**Phytosphingosine**

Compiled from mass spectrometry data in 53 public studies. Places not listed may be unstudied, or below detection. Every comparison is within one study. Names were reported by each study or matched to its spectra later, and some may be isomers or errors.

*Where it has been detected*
- feces (Homo sapiens) | 7 studies
- feces (Mus musculus) | 4 studies
- cecal contents (Mus musculus) | 4 studies
- feces (microbial community with Homo sapiens) | 3 studies
- small intestine contents (Mus musculus) | 2 studies
- blood plasma (Mus musculus) | 2 studies
- colon contents (Mus musculus) | 2 studies
- liver (Rattus norvegicus) | 2 studies
- hippocampus (Rattus norvegicus) | 2 studies
- cultured cells (Acinetobacter johnsonii) | 1 study
- cultured cells (Acinetobacter radioresistens) | 1 study
- edible part (Allium cepa) | 1 study
- aerial parts (Arabidopsis thaliana) | 1 study
- shoot (Arabidopsis thaliana) | 1 study
- ileum (Canis lupus familiaris) | 1 study
- colon (Canis lupus familiaris) | 1 study
- rectum (Canis lupus familiaris) | 1 study
- MDCK cells (Canis lupus familiaris) | 1 study
- edible part (Capsicum annuum) | 1 study
- edible part (Daucus carota) | 1 study
- head (Drosophila melanogaster) | 1 study
- fruit (Eriobotrya japonica) | 1 study
- feces (Felis catus) | 1 study
- liver (Homo sapiens) | 1 study
- thyroid (Homo sapiens) | 1 study
- fallopian tube epithelial cells (Homo sapiens) | 1 study
- ovarian cancer cells (Homo sapiens) | 1 study
- A549 cells (Homo sapiens) | 1 study
- A549 cells (Homo sapiens with Rickettsia parkeri) | 1 study
- blood serum (Homo sapiens) | 1 study
- vitreous humor (Homo sapiens) | 1 study
- red blood cells (Homo sapiens) | 1 study
- red blood cells (Homo sapiens with Babesia divergens) | 1 study
- urine (Homo sapiens) | 1 study
- edible part (Malus domestica) | 1 study
- cecal contents (Mus musculus with Clostridioides difficile) | 1 study
- liver (Mus musculus) | 1 study
- kidney (Mus musculus) | 1 study
- cecum (Mus musculus with Escherichia coli) | 1 study
- cecum (Mus musculus) | 1 study
- cecal contents (Mus musculus with Eggerthella lenta) | 1 study
- large intestine contents (Mus musculus) | 1 study
- large intestine contents (Mus musculus with Eggerthella lenta) | 1 study
- small intestine contents (Mus musculus with Eggerthella lenta) | 1 study
- cultured kidney cells (Mus musculus) | 1 study
- heart (Mus musculus) | 1 study
- colon mucosa (Mus musculus) | 1 study
- proximal small intestine contents (Mus musculus) | 1 study
- mid small intestine contents (Mus musculus) | 1 study
- distal small intestine contents (Mus musculus) | 1 study
- cerebral cortex (Mus musculus) | 1 study
- CD4+ T cells (Mus musculus) | 1 study
- edible part (Musa acuminata) | 1 study
- aerial parts (Oryza sativa) | 1 study
- rumen fluid (Ovis aries) | 1 study
- fruit (Phoenix dactylifera) | 1 study
- edible part (Prunus persica) | 1 study
- right ventricle (Rattus norvegicus) | 1 study
- esophageal epithelium (Rattus norvegicus) | 1 study
- cortex (Rattus norvegicus) | 1 study
- hypothalamus (Rattus norvegicus) | 1 study
- gastrocnemius muscle (Rattus norvegicus) | 1 study
- skeletal muscle (vastus lateralis) (Rattus norvegicus) | 1 study
- heart (Rattus norvegicus) | 1 study
- kidney (Rattus norvegicus) | 1 study
- adrenal gland (Rattus norvegicus) | 1 study
- colon (Rattus norvegicus) | 1 study
- spleen (Rattus norvegicus) | 1 study
- ovary (Rattus norvegicus) | 1 study
- lung (Rattus norvegicus) | 1 study
- small intestine (Rattus norvegicus) | 1 study
- white adipose tissue (Rattus norvegicus) | 1 study
- vena cava (Rattus norvegicus) | 1 study
- leaf (Sisymbrium officinale) | 1 study
- edible part (Solanum lycopersicum) | 1 study
- aerial parts (Solanum melongena) | 1 study
- edible part (Zea mays) | 1 study
- feces (microbial community with Canis lupus familiaris) | 1 study
- small intestine lumen (microbial community with Homo sapiens) | 1 study
- stool (microbial community with Homo sapiens) | 1 study

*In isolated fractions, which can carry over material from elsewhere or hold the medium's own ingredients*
- cultured cells, culture medium (Acinetobacter johnsonii) | 1 study
- cultured cells, culture medium (Acinetobacter radioresistens) | 1 study
- HT-29 cells, culture medium (Homo sapiens) | 1 study
- Caco-2 cells, culture medium (Homo sapiens) | 1 study

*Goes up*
- human stool samples | Crohn's disease vs non-IBD controls | 2.3x (n=56)

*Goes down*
- cecal content of cefoperazone-treated adult C57BL/6 mice | 30 h after C. difficile challenge vs before challenge | 3.1x (n=7)
- stool of people with primary Clostridioides difficile infection | week 4 vs week 1 after diagnosis | 2x (n=36)
- feces of infants and young children | age 24 months vs birth | 3.2x (n=40)
- feces of female C57BL/6J mice bearing subcutaneous tumors | high-cellulose purified diet vs low-fiber purified diet, both with anti-PD-1 | 5.4x (n=6)
- feces of female C57BL/6J mice bearing subcutaneous tumors | high-cellulose purified diet with 8% inulin vs low-fiber purified diet, both with anti-PD-1 | 15x (n=6)
- feces of adult male C57BL/6 mice | specific pathogen free microbiota vs germ-free | 4.1x (n=6)